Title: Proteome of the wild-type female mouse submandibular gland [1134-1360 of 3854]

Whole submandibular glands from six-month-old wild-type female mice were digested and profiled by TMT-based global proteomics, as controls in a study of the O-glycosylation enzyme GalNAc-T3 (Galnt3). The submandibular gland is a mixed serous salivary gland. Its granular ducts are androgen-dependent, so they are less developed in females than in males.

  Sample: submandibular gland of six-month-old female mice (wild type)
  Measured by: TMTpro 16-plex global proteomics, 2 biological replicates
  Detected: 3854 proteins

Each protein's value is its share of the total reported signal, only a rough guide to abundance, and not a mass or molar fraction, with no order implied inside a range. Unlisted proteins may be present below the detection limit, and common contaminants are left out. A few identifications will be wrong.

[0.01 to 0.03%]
  Abhd11 (sn-1-specific diacylglycerol lipase ABHD11)
  Acin1 (Apoptotic chromatin condensation inducer in the nucleus)
  Acss2 (Acetyl-coenzyme A synthetase, cytoplasmic)
  Actr1a (Alpha-centractin)
  Adrm1 (Proteasomal ubiquitin receptor ADRM1)
  Afdn (Afadin)
  Agrn (Agrin)
  Akap9 (A-kinase anchor protein 9)
  Akr1b8 (Aldose reductase-related protein 2)
  Aldh1b1 (Aldehyde dehydrogenase X, mitochondrial)
  Anp32b (Acidic leucine-rich nuclear phosphoprotein 32 family member B)
  Ap2a1 (AP-2 complex subunit alpha-1)
  Ap2b1 (AP-2 complex subunit beta)
  Ap3m1 (AP-3 complex subunit mu-1)
  Apoe (Apolipoprotein E)
  Apoh (Beta-2-glycoprotein 1)
  Arf6 (ADP-ribosylation factor 6)
  Arfgap1 (ADP-ribosylation factor GTPase-activating protein 1)
  Arl6ip5 (PRA1 family protein 3)
  Arpc5 (Actin-related protein 2/3 complex subunit 5)
  Asah1 (Acid ceramidase)
  Atl3 (Atlastin-3)
  Atox1 (Copper transport protein ATOX1)
  Atp2b1 (Plasma membrane calcium-transporting ATPase 1)
  Atp6v0a1 (V-type proton ATPase 116 kDa subunit a 1)
  Atp6v1e1 (V-type proton ATPase subunit E 1)
  Banf1 (Barrier-to-autointegration factor)
  Bckdha (2-oxoisovalerate dehydrogenase subunit alpha, mitochondrial)
  Blmh (Bleomycin hydrolase)
  Bpgm (Bisphosphoglycerate mutase)
  Bsg (Basigin)
  Btf3 (Transcription factor BTF3)
  Btf3l4 (Transcription factor BTF3 homolog 4)
  Bub3 (Mitotic checkpoint protein BUB3)
  Ca12 (Carbonic anhydrase 12)
  Cab39l (Calcium-binding protein 39-like)
  Camk2d (Calcium/calmodulin-dependent protein kinase type II subunit delta)
  Cant1 (Soluble calcium-activated nucleotidase 1)
  Capn1 (Calpain-1 catalytic subunit)
  Cavin2 (Caveolae-associated protein 2)
  Cbr3 (Carbonyl reductase [NADPH] 3)
  Cd82 (CD82 antigen)
  Cfh (Complement factor H)
  Chd4 (Chromodomain-helicase-DNA-binding protein 4)
  Chmp4b (Charged multivesicular body protein 4b)
  Cisd1 (CDGSH iron-sulfur domain-containing protein 1)
  Cisd2 (CDGSH iron-sulfur domain-containing protein 2)
  Clpp (ATP-dependent Clp protease proteolytic subunit, mitochondrial)
  Col6a6 (Collagen alpha-6(VI) chain)
  Comt (Catechol O-methyltransferase)
  Cops4 (COP9 signalosome complex subunit 4)
  Coq9 (Ubiquinone biosynthesis protein COQ9, mitochondrial)
  Coro1c (Coronin-1C)
  Cox7a2 (Cytochrome c oxidase subunit 7A2, mitochondrial)
  Cpox (Oxygen-dependent coproporphyrinogen-III oxidase, mitochondrial)
  Crip1 (Cysteine-rich protein 1)
  Crisp1 (Cysteine-rich secretory protein 1)
  Crk (Adapter molecule crk)
  Dag1 (Dystroglycan 1)
  Dap (Death-associated protein 1)
  Dbnl (Drebrin-like protein)
  Ddx19a (ATP-dependent RNA helicase DDX19A)
  Ddx46 (Probable ATP-dependent RNA helicase DDX46)
  Ddx6 (Probable ATP-dependent RNA helicase DDX6)
  Diaph1 (Protein diaphanous homolog 1)
  Dlg1 (Disks large homolog 1)
  Dmd (Dystrophin)
  Drg1 (Developmentally-regulated GTP-binding protein 1)
  Dsc2 (Desmocollin-2)
  Dync1i2 (Cytoplasmic dynein 1 intermediate chain 2)
  Echdc3 (Enoyl-CoA hydratase domain-containing protein 3, mitochondrial)
  Ecpas (Proteasome adapter and scaffold protein ECM29)
  Ehd1 (EH domain-containing protein 1)
  Ehd3 (EH domain-containing protein 3)
  Eif2a (Eukaryotic translation initiation factor 2A)
  Eif3k (Eukaryotic translation initiation factor 3 subunit K)
  Eif3m (Eukaryotic translation initiation factor 3 subunit M)
  Eif4e (Eukaryotic translation initiation factor 4E)
  Eif4h (Eukaryotic translation initiation factor 4H)
  Eml2 (Echinoderm microtubule-associated protein-like 2)
  Endog (Endonuclease G, mitochondrial)
  Epb41l2 (Band 4.1-like protein 2)
  Fahd2a (Oxaloacetate tautomerase Fahd2a, mitochondrial)
  Fam114a2 (Protein FAM114A2)
  Fam3c (Protein FAM3C)
  Fermt2 (Fermitin family homolog 2)
  Fubp1 (Far upstream element-binding protein 1)
  Galnt3 (Polypeptide N-acetylgalactosaminyltransferase 3)
  Gcc2 (GRIP and coiled-coil domain-containing protein 2)
  Gda (Guanine deaminase)
  Gk (Glycerol kinase)
  Gmps (GMP synthase [glutamine-hydrolyzing])
  Gnai2 (Guanine nucleotide-binding protein G(i) subunit alpha-2)
  Gng12 (Guanine nucleotide-binding protein G(I)/G(S)/G(O) subunit gamma-12)
  Golga4 (Golgin subfamily A member 4)
  Gps1 (COP9 signalosome complex subunit 1)
  Gsta3 (Glutathione S-transferase A3)
  H1-5 (Histone H1.5)
  H2-D1 (H-2 class I histocompatibility antigen, D-B alpha chain)
  H6pd (GDH/6PGL endoplasmic bifunctional protein)
  Hmgn5 (High mobility group nucleosome-binding domain-containing protein 5)
  Hnrnpa1 (Heterogeneous nuclear ribonucleoprotein A1)
  Hsd17b8 ((3R)-3-hydroxyacyl-CoA dehydrogenase)
  Hspb1 (Heat shock protein beta-1)
  Huwe1 (E3 ubiquitin-protein ligase HUWE1)
  Ighg1 (Ig gamma-1 chain C region, membrane-bound form)
  Ilf2 (Interleukin enhancer-binding factor 2)
  Ilf3 (Interleukin enhancer-binding factor 3)
  Ipo5 (Importin-5)
  Irgm1 (Immunity-related GTPase family M protein 1)
  Itga1 (Integrin alpha-1)
  Kctd12 (BTB/POZ domain-containing protein KCTD12)
  Krt19 (Keratin, type I cytoskeletal 19)
  Lactb2 (Endoribonuclease LACTB2)
  Lamp2 (Lysosome-associated membrane glycoprotein 2)
  Leg1 (Protein LEG1 homolog)
  Lims1 (LIM and senescent cell antigen-like-containing domain protein 1)
  Luc7l2 (Putative RNA-binding protein Luc7-like 2)
  Lypla1 (Acyl-protein thioesterase 1)
  Lypla2 (Acyl-protein thioesterase 2)
  M6pr (Cation-dependent mannose-6-phosphate receptor)
  Mecr (Enoyl-[acyl-carrier-protein] reductase, mitochondrial)
  Metap2 (Methionine aminopeptidase 2)
  Mettl26 (Methyltransferase-like 26)
  Mlec (Malectin)
  Mpc1 (Mitochondrial pyruvate carrier 1)
  Mtap (S-methyl-5'-thioadenosine phosphorylase)
  Mtch2 (Mitochondrial carrier homolog 2)
  Mtdh (Protein LYRIC)
  Mtx1 (Metaxin-1)
  Nampt (Nicotinamide phosphoribosyltransferase)
  Nap1l1 (Nucleosome assembly protein 1-like 1)
  Napg (Gamma-soluble NSF attachment protein)
  Naprt (Nicotinate phosphoribosyltransferase)
  Ndufa12 (NADH dehydrogenase [ubiquinone] 1 alpha subcomplex subunit 12)
  Ndufa3 (NADH dehydrogenase [ubiquinone] 1 alpha subcomplex subunit 3)
  Ndufa5 (NADH dehydrogenase [ubiquinone] 1 alpha subcomplex subunit 5)
  Ndufa6 (NADH dehydrogenase [ubiquinone] 1 alpha subcomplex subunit 6)
  Ndufb8 (NADH dehydrogenase [ubiquinone] 1 beta subcomplex subunit 8, mitochondrial)
  Ndufb9 (NADH dehydrogenase [ubiquinone] 1 beta subcomplex subunit 9)
  Ndufc2 (NADH dehydrogenase [ubiquinone] 1 subunit C2)
  Nebl (LIM zinc-binding domain-containing Nebulette)
  Nherf2 (Na(+)/H(+) exchange regulatory cofactor NHE-RF2)
  Niban1 (Protein Niban 1)
  Nln (Neurolysin, mitochondrial)
  Nomo1 (BOS complex subunit NOMO1)
  Nop56 (Nucleolar protein 56)
  Nudc (Nuclear migration protein nudC)
  Ogn (Mimecan)
  Oplah (5-oxoprolinase)
  P01644 (Ig kappa chain V-V region HP R16.7)
  P01864 (Ig gamma-2A chain C region secreted form)
  Parp1 (Poly [ADP-ribose] polymerase 1)
  Pdap1 (28 kDa heat- and acid-stable phosphoprotein)
  Pdia5 (Protein disulfide-isomerase A5)
  Plekha7 (Pleckstrin homology domain-containing family A member 7)
  Plpbp (Pyridoxal phosphate homeostasis protein)
  Pls3 (Plastin-3)
  Pml (Protein PML)
  Pnp (Purine nucleoside phosphorylase)
  Pof1b (Protein POF1B)
  Ppp1r12a (Protein phosphatase 1 regulatory subunit 12A)
  Ppp2ca (Serine/threonine-protein phosphatase 2A catalytic subunit alpha isoform)
  Ppt1 (Palmitoyl-protein thioesterase 1)
  Prkcd (Protein kinase C delta type)
  Prmt1 (Protein arginine N-methyltransferase 1)
  Prph (Peripherin)
  Psip1 (PC4 and SFRS1-interacting protein)
  Psmb2 (Proteasome subunit beta type-2)
  Psmb4 (Proteasome subunit beta type-4)
  Psmb6 (Proteasome subunit beta type-6)
  Psmd4 (26S proteasome non-ATPase regulatory subunit 4)
  Psmd5 (26S proteasome non-ATPase regulatory subunit 5)
  Psmd6 (26S proteasome non-ATPase regulatory subunit 6)
  Psme2 (Proteasome activator complex subunit 2)
  Ptgr3 (Prostaglandin reductase-3)
  Purb (Transcriptional regulator protein Pur-beta)
  Pycr3 (Pyrroline-5-carboxylate reductase 3)
  Rab18 (Ras-related protein Rab-18)
  Ranbp1 (Ran-specific GTPase-activating protein)
  Rbm14 (RNA-binding protein 14)
  Rbm39 (RNA-binding protein 39)
  Rpl36 (Large ribosomal subunit protein eL36)
  Rps6ka1 (Ribosomal protein S6 kinase alpha-1)
  Ruvbl1 (RuvB-like 1)
  Ruvbl2 (RuvB-like 2)
  S100a6 (Protein S100-A6)
  Sbds (Ribosome maturation protein SBDS)
  Scamp1 (Secretory carrier-associated membrane protein 1)
  Sec62 (Translocation protein SEC62)
  Serpinh1 (Serpin H1)
  Sh3bgrl3 (SH3 domain-binding glutamic acid-rich-like protein 3)
  Skp1 (S-phase kinase-associated protein 1)
  Slc25a20 (Mitochondrial carnitine/acylcarnitine carrier protein)
  Slc25a35 (Solute carrier family 25 member 35)
  Smc1a (Structural maintenance of chromosomes protein 1A)
  Snrnp70 (U1 small nuclear ribonucleoprotein 70 kDa)
  Snrpd2 (Small nuclear ribonucleoprotein Sm D2)
  Sorbs1 (Sorbin and SH3 domain-containing protein 1)
  Sqor (Sulfide:quinone oxidoreductase, mitochondrial)
  Src (Proto-oncogene tyrosine-protein kinase Src)
  Sri (Sorcin)
  Srp9 (Signal recognition particle 9 kDa protein)
  Srrt (Serrate RNA effector molecule homolog)
  Srsf2 (Serine/arginine-rich splicing factor 2)
  Srsf4 (Serine/arginine-rich splicing factor 4)
  Stim1 (Stromal interaction molecule 1)
  Stx5 (Syntaxin-5)
  Stx7 (Syntaxin-7)
  Tbc1d4 (TBC1 domain family member 4)
  Tbc1d8b (TBC1 domain family member 8B)
  Tgfbi (Transforming growth factor-beta-induced protein ig-h3)
  Tgoln1 (Trans-Golgi network integral membrane protein 1)
  Timm8a1 (Mitochondrial import inner membrane translocase subunit Tim8 A)
  Tnpo1 (Transportin-1)
  Tns3 (Tensin-3)
  Top1 (DNA topoisomerase 1)
  Ttr (Transthyretin)
  Txnl1 (Thioredoxin-like protein 1)
  Ubr4 (E3 ubiquitin-protein ligase UBR4)
  Uchl3 (Ubiquitin carboxyl-terminal hydrolase isozyme L3)
  Uchl5 (Ubiquitin carboxyl-terminal hydrolase isozyme L5)
  Usp14 (Ubiquitin carboxyl-terminal hydrolase 14)
  Vapb (Vesicle-associated membrane protein-associated protein B)
  Wfdc12 (WAP four-disulfide core domain protein 12)
  Ybx1 (Y-box-binding protein 1)
  Ykt6 (Synaptobrevin homolog YKT6)